PBANKA_1434700, clathrin heavy chain, putative in Plasmodium berghei

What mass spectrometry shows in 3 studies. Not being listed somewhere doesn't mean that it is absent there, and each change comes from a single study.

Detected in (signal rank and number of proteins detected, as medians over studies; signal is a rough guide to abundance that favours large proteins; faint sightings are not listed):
- schizonts | no. 40 of 1800 (1 study)
- zygotes | no. 280 of 1200 (1 study)

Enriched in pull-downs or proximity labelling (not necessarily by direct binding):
- mCherry-PP1c pull-down vs wild-type control pull-down [anti-RFP pull-downs from Plasmodium berghei ANKA gametocytes]: 3.1× (n=5)
- mCherry-PP1c pull-down vs wild-type control pull-down [anti-RFP pull-downs from Plasmodium berghei ANKA schizonts]: 4.3× (n=5)